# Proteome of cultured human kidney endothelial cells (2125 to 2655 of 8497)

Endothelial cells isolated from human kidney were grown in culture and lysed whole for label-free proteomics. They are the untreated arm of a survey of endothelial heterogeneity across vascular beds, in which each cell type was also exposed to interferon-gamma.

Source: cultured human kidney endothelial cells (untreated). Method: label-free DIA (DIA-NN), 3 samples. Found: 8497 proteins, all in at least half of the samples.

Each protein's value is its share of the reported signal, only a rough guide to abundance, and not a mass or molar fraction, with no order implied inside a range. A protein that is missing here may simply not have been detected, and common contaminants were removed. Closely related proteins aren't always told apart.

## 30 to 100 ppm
AAK1
ABCC1
ABCD3
ABHD12
ABI1
ABLIM1
ACOT13
ADAM15
ADAM9
ADGRL4
ADPGK
ADPRS
AFG3L2
AGO2
AGRN
AKT1S1
ALDH16A1
ALDH1B1
AP1S1
APPL1
ARAP1
ARFGAP2
ARHGAP29
ARHGEF7
ARL2
ARL6IP6
ARMCX3
ARPC1A
ASAH1
ASL
ASMTL
ASPSCR1
ATG3
ATG4B
ATG7
ATM
ATP6V0A1
ATP6V1D
ATP6V1H
BCL10
BCL2L13
BICD2
BID
BMS1
BPNT2
BRK1
C11orf54
C12orf57
CALCRL
CARS2
CASP6
CAV2
CBL
CCDC93
CCNK
CCS
CDC42BPB
CDC42EP2
CDC73
CDK11B/CDK11A
CETN2
CFAP20
CHID1
CHLSN
CHMP1B
CHMP4A
CHP1
CHRAC1
CHTOP
CLDN5
CLIP1
CLIP2
CLPP
CLPTM1
CMC1
CNOT1
CNOT2
CNOT3
COA4
COMMD9
COPS5
COPS7B
CORO7
CPD
CPTP
CRAT
CSNK2A2
CST3
CTBP1
CYB5A
CYRIA
DCTN4
DCTPP1
DDX18
DDX27
DDX3Y
DDX54
DFFA
DGKA
DHRS1
DHX30
DIABLO
DIAPH2
DKK3
DNAJA3
DNAJB1
DNAJC1
DNAJC7
DNM3
DOCK4
DOCK7
DPP4
DPY19L1
DR1
DST
DUSP23
DYNLT1
EBNA1BP2
ECD
EDC4
EDNRB
EIF1B/EIF1
EIF2AK2
EIF2B4
EIF2B5
EIF3M
EIF4E2
EMC1
EMC4
EMC6
EMC8
EMP3
ENOSF1
EOGT
EPS15
ERG
ERI3
EXOC3
FAHD2B/FAHD2A
FAM136A
FAM241A
FAM3C
FAM50A
FAM98B
FBLL1/FBL
FBLN1
FGD5
FKBP5
FLI1
FMNL3
FNBP1L
FNTA
FOCAD
FRYL
FSTL1
FTL
FUCA1
GAK
GAPVD1
GBF1
GBP2
GCAT
GET4
GIGYF2
GIPC1
GIT1
GLMP
GLRX5
GMDS
GMPR2
GNA13
GNG11
GNPNAT1
GOLPH3L
GRB10
GSDME
GSTM3
GSTT1
GSTT2/GSTT2B
GUF1
GUSB
HAT1
HDGFL2
HDGFL3
HEATR1
HECTD3
HIBADH
HIKESHI
HINT2
HLA-B
HS1BP3
HSDL2
HYAL2
IBA57
ICAM1
ICMT
IDUA
IGBP1
IK
ILKAP
IMP4
IMPA1
IMPDH1
INPP5D
INTS1
IQGAP2
IRF2BP2
ISOC2
ITPA
ITPRID2
IVD
KANK3
KDSR
LDAH
LGMN
LNPEP
LOXL2
LRRC32
LRRC57
LRRC8A
LSM1
LSM14A
LUC7L3
LYN
LYPLAL1
MACROD1
MAP1LC3B2/MAP1LC3B
MAP2K2
MAP7D1
MAPK14
MARVELD1
MCFD2
MCM4
MCM6
MCRIP1
METTL1
MFSD10
MGARP
MIA3
MICAL3
MICOS10
MICOS13
MIEN1
MIX23
MMP2
MMS19
MOV10
MRPL1
MRPL13
MRPL14
MRPL16
MRPL19
MRPL21
MRPL23
MRPL39
MRPL43
MRPL46
MRPL47
MRPL54
MRPL55
MRPL58
MRPS10
MRPS16
MRPS17
MRPS2
MRPS22
MRPS23
MRPS25
MRPS33
MRPS7
MT-ND1
MTMR12
MTMR6
MTOR
MTR
MTREX
MTX1
MTX2
MYCBP
MYLK
MYO1E
MYO5B/MYO5A
MYZAP
NAA50
NADSYN1
NAPG
NCBP2
NDUFB7
NDUFS4
NDUFS6
NEK9
NEMF
NFIB
NFU1
NHSL2
NIPSNAP3A
NIT1
NLN
NOB1
NOC2L
NOL10
NOL7
NOP10
NOP16
NPEPL1
NSA2
NT5DC2
NUBP2
NUDT16
NUDT9
NUP107
NUP133
NUP153
NUP155
NUP54
NUP62
OGFR
OPA1
P3H4
PACC1
PAK4
PAWR
PBDC1
PCCA
PCDH1
PDCD11
PDXDC1
PEF1
PGM1
PHF5A
PIGT
PIK3C3
PIP4K2C
PKIG
PLA2G15
PLAA
PLPP3
PMPCA
PMPCB
PNPT1
POFUT2
POLDIP3
POLR2A
POLR2D
POLR2E
POLR2L
POP1
PPFIBP1
PPID
PPP2R5D
PPP4C
PPP5C
PPP6C
PPP6R3
PREX1
PRKAA1
PRKAR2B
PRKCA
PRKD2
PRPF31
PRPF4
PRRC1
PSIP1
PSMG1
PSPH
PTDSS2
PTGES2
PTGFRN
PTPN12
PUDP
PURA
PUS7
PVR
PWP1
QSOX2
QTRT1
RAB18
RAB33B
RAB3GAP2
RAB8B
RABGGTB
RAE1
RALGAPB
RANBP3
RASA1
RAVER1
RBBP9
RBMS2
RCN2
RDH11
REL
RETREG3
RETSAT
RFK
RHEB
RHOT2
RP2
RPA3
RPL26L1
RPL7L1
RPP25
RPP30
RRM2B
RRP1
RRP9
RRS1
RUFY1
S1PR1
SAFB2
SAMHD1
SAR1B
SART1
SCAMP1
SCAMP2
SCFD1
SCLY
SCYL1
SDF2L1
SDF4
SEC24B
SELENON
SEPTIN10
SEPTIN8
SH3BGRL2
SHC1
SHOC2
SKIC2
SLC17A5
SLC25A10
SLC25A13
SLC25A20
SLC29A1
SLC30A7
SLC35B2
SLC44A1
SLFN5
SMARCA5
SNRK
SPAG9
SPTBN2
SQSTM1
SRP54
SRP72
STAM2
STIM1
STRN
STUB1
SULT1A1
SUMF1
SUOX
SUPT4H1
SYMPK
SYNGR2
SYNJ2BP
TACC1
TANC1
TBC1D13
TBC1D9B
TCEA1
TCF25
TCOF1
TES
TEX264
TFPI
TGOLN2
THEM6
THOP1
THSD4
THUMPD1
TIMM50
TINAGL1
TKFC
TMED3
TMED7
TMEM126A
TMEM214
TMEM87A
TMX4
TNPO3
TOM1L2
TOP2B
TRAM1
TRAPPC1
TRIP13
TRIP6
TRMT10C
TRO/MAGED2
TSFM
TSN
TSSC4
TTYH3
TUT4
U2SURP
UBE2A
UBE2G2
UBE2H
UBE2L6
UBE2R2
UBR4
UBTD2/UBTD1
UBTF
UBXN4
UFL1
UMPS
UQCRB
UQCRH
USP47
USP6NL
USP9X
UTP15
VAC14
VAMP8
VPS18
VPS25
VPS35L
VTI1B
WASH3P/WASH2P
WBP11
WBP2
WDR18
XPOT
XRCC1
XXYLT1
YARS2
YIPF5
YTHDF2
ZC3H15
ZC3HAV1
ZNF326
ZNF428
ZNF598